Title: Trypanosoma cruzi Tc00.1047053411235.9 (Tubulin alpha chain) [Q4CLA1]

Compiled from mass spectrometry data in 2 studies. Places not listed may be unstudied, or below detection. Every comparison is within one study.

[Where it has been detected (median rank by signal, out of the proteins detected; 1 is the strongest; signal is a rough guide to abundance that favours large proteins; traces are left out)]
* cultured cells: no. 2 of 1900 (1 study)
* trypomastigotes: no. 3 of 3400 (1 study)
* epimastigotes: no. 6 of 7500 (1 study)
* amastigotes: no. 9 of 4700 (1 study)